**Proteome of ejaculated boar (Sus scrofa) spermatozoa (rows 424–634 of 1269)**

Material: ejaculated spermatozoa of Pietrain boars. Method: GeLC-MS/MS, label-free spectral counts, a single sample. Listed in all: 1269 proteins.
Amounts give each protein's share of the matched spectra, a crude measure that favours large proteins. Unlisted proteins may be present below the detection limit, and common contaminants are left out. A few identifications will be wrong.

  PSMD13, 26S proteasome non-ATPase regulatory subunit 13 [A0A5G2R6X9]  410 ppm
  A0A4X1VDC5, Peroxiredoxin-6  410 ppm
  A0A8D0QXS6, Disintegrin and metalloproteinase domain-containing protein 29  410 ppm
  A0A481B847, Dynein regulatory complex protein 1  410 ppm
  A0A4X1W3P2, Alpha-galactosidase  410 ppm
  FAM3B, submitted name: FAM3 metabolism regulating signaling molecule B [A0A4X1TGY2]  400 ppm
  I3VKE6, submitted name: Ceruloplasmin  400 ppm
  A0A8D1P3A3, NADH dehydrogenase [ubiquinone] 1 beta subcomplex subunit 8, mitochondrial  400 ppm
  A0A8D1CBL3, Palmitoyl-protein thioesterase ABHD10, mitochondrial  400 ppm
  A0A480W9L2, Serine/threonine-protein phosphatase 2A activator  400 ppm
  CYB5B, submitted name: Cytochrome b5 type B [A0A5G2QSC0]  400 ppm
  SPEF2, submitted name: Sperm flagellar protein 2 [A0A4X1TD45]  400 ppm
  A0A4X1ULA3, Adenosine 5'-monophosphoramidase HINT1  400 ppm
  DYNLRB2, Roadblock/LAMTOR2 domain-containing protein [A0A8D0JX90]  400 ppm
  A0A8D0J8C8, Threonine synthase N-terminal domain-containing protein  390 ppm
  A0A4X1TGL4, Radial spoke head component 1  390 ppm
  A0A480PCQ6, Long-chain specific acyl-CoA dehydrogenase, mitochondrial  390 ppm
  PPIB, Peptidyl-prolyl cis-trans isomerase [A0A286ZW70]  380 ppm
  RIDA, 2-iminobutanoate/2-iminopropanoate deaminase [A0A286ZNH3]  380 ppm
  A0A8D0IXJ1, Peptidase S1 domain-containing protein  380 ppm
  DUSP19, Nucleoporin NUP35 [A0A4X1SRT5]  380 ppm
  CRAT, submitted name: Carnitine O-acetyltransferase [A0A287AVT7]  380 ppm
  A0A480EN68, Protein Flattop  380 ppm
  NSF, Vesicle-fusing ATPase [A0A8D0MBL6]  380 ppm
  COX6C, Cytochrome c oxidase subunit 6C [A1XQT2]  380 ppm
  A0A8D1H4Y1, Uncharacterized protein  370 ppm
  A0A6M5K8J2, 4-trimethylaminobutyraldehyde dehydrogenase  370 ppm
  DRC7, Dynein regulatory complex subunit 7 [A0A8D0MXA3]  370 ppm
  A0A8D1YKH7, Phospholipase B-like  370 ppm
  ACOT7, HotDog ACOT-type domain-containing protein [A0A8D1ZJA9]  360 ppm
  GLO1, Lactoylglutathione lyase [A0A8D1JND2]  360 ppm
  PACRG, submitted name: Parkin coregulated [A0A287AL41]  360 ppm
  A0A8D0LIV4, T-complex protein 1 subunit zeta-2  360 ppm
  A0A4X1VC64, Superoxide dismutase  360 ppm
  CPS1, submitted name: Carbamoyl-phosphate synthase 1 [A0A8D1R750]  350 ppm
  A0A480K3P8, cysteine desulfurase  350 ppm
  UCHL3, Ubiquitin carboxyl-terminal hydrolase [A0A4X1VCT7]  350 ppm
  CFAP52, Cilia- and flagella-associated protein 52 [A0A8D0UZH8]  350 ppm
  DNAI3, submitted name: WD repeat domain 63 [A0A8D1YB76]  350 ppm
  TMEM268, V-type proton ATPase subunit G [A0A8D1CUN7]  350 ppm
  HIBCH, 3-hydroxyisobutyryl-CoA hydrolase [A0A4X1TIY1]  340 ppm
  ZC2HC1B, submitted name: Zinc finger C2HC-type containing 1B [A0A8D1DCC3]  340 ppm
  A0A8D0JYD7, Uncharacterized protein  340 ppm
  A0A4X1SJ18, Histone H2A  340 ppm
  PSMC3, AAA+ ATPase domain-containing protein [A0A8D1K0X0]  340 ppm
  HSP90AB1, Heat shock protein HSP 90-beta [A0A286ZKC5]  340 ppm
  LRRC51, Leucine-rich repeat-containing protein 51 [A0A8D0W330]  340 ppm
  PSMC6, submitted name: Proteasome 26S subunit, ATPase 6 [A0A4X1W7V1]  340 ppm
  LRRC23, Leucine rich repeat containing 23 [A0A8D0UPE7]  340 ppm
  A0A8D1ZFS0, Mitochondrial dicarboxylate carrier  340 ppm
  A0A8D0QPZ8, Carnitine O-palmitoyltransferase 2, mitochondrial  330 ppm
  ATPase 8, ATP synthase protein 8 [Q7IIB9]  330 ppm
  LRRD1, submitted name: Leucine rich repeats and death domain containing 1 [A0A287A597]  330 ppm
  A0A4X1TIJ5, 26S proteasome non-ATPase regulatory subunit 1  330 ppm
  TSSK2, non-specific serine/threonine protein kinase [A0A8D1T8A9]  330 ppm
  A0A8D0XSQ2, AAA+ ATPase domain-containing protein  320 ppm
  XPNPEP1, X-prolyl aminopeptidase 1 [A0A8D1M2I1]  320 ppm
  CFAP97D1, submitted name: CFAP97 domain containing 1 [A0A4X1TNC1]  320 ppm
  A0A8D0IUU8, Protein phosphatase 1 regulatory subunit 7  320 ppm
  A0A8D1GDJ9, EF-hand domain-containing protein  320 ppm
  DCTN1, Dynactin subunit 1 [A0A287B8J2]  320 ppm
  AUH, submitted name: AU RNA binding methylglutaconyl-CoA hydratase [A0A4X1SE75]  320 ppm
  A0A4X1UE87, Choline transporter-like protein  310 ppm
  A0A8D0NAE5, Izumo protein immunoglobulin domain-containing protein  310 ppm
  A0A8D0Q5Y7, C2 domain-containing protein  310 ppm
  PSMC2, 26S proteasome regulatory subunit 7 [A0A4X1VCL1]  310 ppm
  ACAA2, submitted name: Acetyl-CoA acyltransferase 2 [A0A8D0NUH5]  310 ppm
  SLC25A11, Mitochondrial 2-oxoglutarate/malate carrier protein [A0A8D0K6V4]  310 ppm
  HEXA, Beta-hexosaminidase [A0A287A7V3]  310 ppm
  BPIFA3, Lipid-binding serum glycoprotein N-terminal domain-containing protein [A0A8D0IA51]  310 ppm
  A0A8D1IJ52, NADH dehydrogenase [ubiquinone] 1 alpha subcomplex subunit 5  310 ppm
  A0A8D1J0A2, Cytochrome b5 domain-containing protein 1  310 ppm
  A0A8D0LRG5, Septin  310 ppm
  SPAG8, submitted name: Sperm associated antigen 8 [A0A8W4FDW8]  310 ppm
  NDUFB6, NADH dehydrogenase [ubiquinone] 1 beta subcomplex subunit 6 [Q29259]  310 ppm
  NDUFB5, NADH dehydrogenase [ubiquinone] 1 beta subcomplex subunit 5, mitochondrial [F1SGC6]  310 ppm
  IQUB, submitted name: IQ motif and ubiquitin domain containing [A0A4X1VWW1]  310 ppm
  PDE10A, Phosphodiesterase [A0A287B941]  310 ppm
  APOA1BP, NAD(P)H-hydrate epimerase [A0A4X1VXY4]  310 ppm
  PSMA5, Proteasome subunit alpha type [F2Z5K2]  310 ppm
  COASY, submitted name: Bifunctional coenzyme A synthase [A0A4X1U0F5]  310 ppm
  NQO2, submitted name: N-ribosyldihydronicotinamide:quinone reductase 2 [A0A287AQM9]  310 ppm
  A0A480E4D3, submitted name: Cilia-and flagella-associated protein 69 isoform 1  310 ppm
  PDZD9, submitted name: PDZ domain containing 9 [I3LN27]  310 ppm
  NCSTN, Nicastrin [A0A286ZSI3]  310 ppm
  ACSL6, Long-chain-fatty-acid--CoA ligase [A0A480ZTJ9]  310 ppm
  A0A8D0J0B1, Enkurin domain-containing protein  310 ppm
  A0A4X1UGI6, Alpha-mannosidase  300 ppm
  ATP6V1E2, V-type proton ATPase subunit E 2 [A0A8D1ECX5]  300 ppm
  SDHC, Succinate dehydrogenase cytochrome b560 subunit, mitochondrial [A0A8D0HQM1]  300 ppm
  MICOS13, MICOS complex subunit MIC13 [A1XQR7]  300 ppm
  A0A4X1UK37, submitted name: 28S ribosomal protein S36, mitochondrial  300 ppm
  RELCH, submitted name: RAB11 binding and LisH domain, coiled-coil and HEAT repeat containing [A0A4X1TT09]  300 ppm
  PSMA4, Proteasome subunit alpha type [A0A8D0PTE0]  300 ppm
  CSNK1A1, non-specific serine/threonine protein kinase [A0A8D0K789]  300 ppm
  GPI, Glucose-6-phosphate isomerase [A0A8D1BL88]  300 ppm
  A0A8D1FK08, submitted name: Carboxypeptidase A1  300 ppm
  A0A8D1VTF7, Coiled-coil domain containing 27  290 ppm
  TEX101, submitted name: Testis expressed 101 [A0A287AE72]  290 ppm
  A0A8D0Z6T6, SSD domain-containing protein  290 ppm
  PSMB4, Proteasome subunit beta [A0A287B088]  290 ppm
  A0A8D0YGI3, Histone H2B  290 ppm
  ATP5F1D, ATP synthase F1 subunit delta [A0A8D0LRM1]  290 ppm
  LCN5, submitted name: Lipocalin 5 [A0A8D1V1K7]  290 ppm
  TMEM30A, Cell cycle control protein [A0A8D1F655]  290 ppm
  SUCLG2, Succinate--CoA ligase [A0A8D0XSJ6]  290 ppm
  ODAD1, submitted name: Coiled-coil domain containing 114 [A0A4X1VUY2]  290 ppm
  A0A287AJR1, Uncharacterized protein  280 ppm
  LOC100514038, submitted name: TSC22 domain family protein 4 [A0A4X1UB69]  280 ppm
  NDUFC2, NADH dehydrogenase [ubiquinone] 1 subunit C2 [A0A480JRW3]  280 ppm
  A0A8D1DWH1, BPTI/Kunitz inhibitor domain-containing protein  280 ppm
  A0A4X1SID5, Myeloid leukemia factor 1  280 ppm
  A0A8D0T1I1, Thrombospondin type 1 domain containing 8  280 ppm
  A0A8D0TQS3, Mitochondrial thiamine pyrophosphate carrier  280 ppm
  ATP5MG, ATP synthase subunit [A0A287A725]  280 ppm
  CFAP210, submitted name: Coiled-coil domain containing 173 [A0A4X1VMG2]  280 ppm
  A0A8D0J5G6, Septin-10  270 ppm
  A0A8D0QMV6, Testis expressed 43  270 ppm
  A0A8D0UCV3, Dihydrolipoamide acetyltransferase component of pyruvate dehydrogenase complex  270 ppm
  CFAP276, submitted name: Cilia and flagella associated protein 276 [A0A8D0NP25]  270 ppm
  HSPA5, 78 kDa glucose-regulated protein [A0A4X1UEN5]  270 ppm
  A0A4X1UFI6, Cilia and flagella associated protein 65  270 ppm
  CPD, Carboxypeptidase D [A0A4X1U0Z5]  270 ppm
  PPP2R1A, submitted name: Serine/threonine-protein phosphatase 2A 65 kDa regulatory subunit A alpha isoform [A0A4X1UI38]  270 ppm
  A0A8D0IAU9, Clusterin  270 ppm
  NPTN, submitted name: Neuroplastin [A0A8W4FIS6]  260 ppm
  BSG, submitted name: Basigin (Ok blood group) [A0A4X1VQ17]  260 ppm
  ASRGL1, Isoaspartyl peptidase/L-asparaginase [A0A287AUX9]  260 ppm
  A0A8D1BYE7, Pyruvate carboxylase  260 ppm
  SEPTIN7, Septin [F1SIK9]  260 ppm
  GAS8, Dynein regulatory complex subunit 4 [A0A8D0YDR6]  260 ppm
  UBE2M, submitted name: Ubiquitin conjugating enzyme E2 M [A0A4X1W9F5]  260 ppm
  PITPNA, Phosphatidylinositol transfer protein alpha isoform [A0A5G2QKM6]  260 ppm
  CIMIP3, submitted name: GUCA1A neighbor [A0A8W4FLB6]  260 ppm
  PGM1, Phosphoglucomutase-1 [A0A8D0QCH4]  260 ppm
  DMAC2L, submitted name: Distal membrane arm assembly complex 2 like [A0A4X1SG93]  260 ppm
  NME5, Nucleoside diphosphate kinase-like domain-containing protein [A0A8D0HQU0]  250 ppm
  A0A4X1VGA6, VWFA domain-containing protein  250 ppm
  DRC3, Dynein regulatory complex subunit 3 [A0A287ABI6]  250 ppm
  A0A480V2R5, 26S proteasome non-ATPase regulatory subunit 6  250 ppm
  A0A4X1UKX9, ATPase AAA-type core domain-containing protein  250 ppm
  A0A4X1UU98, Spermatogenesis-associated protein 20  250 ppm
  A0A8D0U0K6, Globin family profile domain-containing protein  250 ppm
  REEP6, Receptor expression-enhancing protein 6 [A0A8D0QCR2]  250 ppm
  I3LMN2, submitted name: Methylcrotonyl-CoA carboxylase subunit 1  250 ppm
  SPAG16, submitted name: Sperm associated antigen 16 [A0A287AUN6]  250 ppm
  A0A8D1KKU1, Protein kinase domain-containing protein  250 ppm
  STOML2, submitted name: Stomatin like 2 [A0A8D1LTP0]  250 ppm
  C6H16orf78, submitted name: Chromosome 6 C16orf78 homolog [A0A4X1U0C5]  250 ppm
  A0A8D1E837, Omega-amidase NIT2  250 ppm
  NDUFS6, NADH dehydrogenase [ubiquinone] iron-sulfur protein 6, mitochondrial [A0A4X1THU2]  250 ppm
  CA2, Carbonic anhydrase [A0A287B6M0]  240 ppm
  A0A8D1IDI5, Zinc finger protein 474  240 ppm
  ENO3, Beta-enolase [A0A4X1USV7]  240 ppm
  FKBP1A, peptidylprolyl isomerase [A0A8D1E909]  240 ppm
  IQCD, Dynein regulatory complex protein 10 [A0A8D1B6M4]  240 ppm
  A0A8D0J7A5, Outer dense fiber of sperm tails 3 like 2  240 ppm
  NIT1, submitted name: Deaminated glutathione amidase isoform X2 [A0A287A424]  240 ppm
  A0A8D1E8J2, Uncharacterized protein  240 ppm
  UQCRQ, Cytochrome b-c1 complex subunit 8 [A0A4X1UYT9]  240 ppm
  A0A8D0UUS4, SPATA31/FAM205 domain-containing protein  240 ppm
  PDPR, submitted name: Pyruvate dehydrogenase phosphatase regulatory subunit [A0A287AAG7]  240 ppm
  CSNK1G2, non-specific serine/threonine protein kinase [A0A8D0Z5C5]  240 ppm
  A0A4X1VA13, Oxysterol-binding protein  230 ppm
  A0A8D0JV84, Exportin-2  230 ppm
  A0A8D1GEV5, Dipeptidyl peptidase 4  230 ppm
  ATP5MK, ATP synthase membrane subunit K, mitochondrial [A0A4X1TQQ5]  230 ppm
  A0A4X1VF68, Leucine rich repeat containing 18  230 ppm
  SPACA7, Sperm acrosome associated 7 [A0A287AFA6]  230 ppm
  TMEM65, submitted name: Transmembrane protein 65 [A0A4X1SYT1]  230 ppm
  A0A8D1AQC4, Retinoic acid receptor responder 1  230 ppm
  LYRM4, submitted name: LYR motif containing 4 [A0A287AUJ0]  230 ppm
  HUWE1, HECT-type E3 ubiquitin transferase [A0A4X1V1Y8]  230 ppm
  PSMC4, 26S proteasome regulatory subunit 6B [A0A8D1JQW4]  230 ppm
  RNPEP, submitted name: Aminopeptidase B isoform a [A0A287AM26]  230 ppm
  PLA2G6, phospholipase A2 [A0A8D0SZ31]  230 ppm
  LYPLA1, Acyl-protein thioesterase 1 [A0A5G2QNM9]  230 ppm
  CLPP, ATP-dependent Clp protease proteolytic subunit [A0A4X1VKX9]  230 ppm
  PNPLA7, submitted name: Patatin like phospholipase domain containing 7 [A0A8D1X8Y3]  230 ppm
  WFDC10AL, submitted name: WAP four-disulfide core domain 10A-like [A0A8D0J2P9]  230 ppm
  A0A480JJ52, Dynein axonemal intermediate chain 4  230 ppm
  A0A8D1AUM1, Coiled-coil domain-containing protein 7  230 ppm
  CLYBL, submitted name: Citramalyl-CoA lyase [A0A287ABH0]  230 ppm
  A0A4X1VUF2, Ubiquitin-like domain-containing protein  230 ppm
  GDI1, Rab GDP dissociation inhibitor [A0A8D1A6K8]  230 ppm
  A0A4X1VL98, Uncharacterized protein  220 ppm
  A0A480JH79, submitted name: Haloacid dehalogenase-like hydrolase domain-containing 5 isoform 2  220 ppm
  DHRS4, submitted name: Dehydrogenase/reductase SDR family member 4 [A0A8D1GC19]  220 ppm
  SPATA4, submitted name: Spermatogenesis associated 4 [A0A4X1VYX9]  220 ppm
  ALDOC, Fructose-bisphosphate aldolase [A0A287B8Z2]  220 ppm
  SPMAP2, submitted name: Theg spermatid protein [A0A4X1VVR5]  210 ppm
  A0A480QT21, submitted name: Vacuolar protein sorting-associated protein 13A isoform A  210 ppm
  PCK2, phosphoenolpyruvate carboxykinase (GTP) [A0A287AES5]  210 ppm
  HSP90B1, Endoplasmin [A0A287AFA5]  210 ppm
  STX7, Syntaxin-7 [A0A4X1V1X4]  210 ppm
  A0A8D0ITR8, ribose-5-phosphate isomerase  210 ppm
  PSMB3, Proteasome subunit beta [A0A4X1UGB1]  210 ppm
  MECR, Enoyl-[acyl-carrier-protein] reductase, mitochondrial [A0A8D0Q764]  210 ppm
  TSFM, Elongation factor Ts, mitochondrial [A0A8D1KUS8]  210 ppm
  GLIPR1L2, submitted name: GLIPR1 like 2 [I3LC58]  210 ppm
  SSBP1, Single-stranded DNA-binding protein, mitochondrial [A0A8D0RKF5]  210 ppm
  SEC11A, Signal peptidase complex catalytic subunit SEC11 [A0A4X1UK39]  210 ppm
  P00999, Seminal plasma acrosin inhibitor A1  210 ppm
  A0A8D1IF25, Proteasome subunit beta  210 ppm
  CUTC, Copper homeostasis protein cutC homolog [A0A8D1AWB1]  210 ppm
  A0A8D1F9C0, Casein kinase II subunit beta  200 ppm
  A0A4X1VZ79, LTD domain-containing protein  200 ppm
  A0A481CCK3, Regulator of microtubule dynamics protein 1  200 ppm
  A0A4X1W0N2, Phospholipid-transporting ATPase  200 ppm
  A0A8D0MV89, NADH-cytochrome b5 reductase  200 ppm
  SMPD4, submitted name: Sphingomyelin phosphodiesterase 4 [A0A4X1UT09]  200 ppm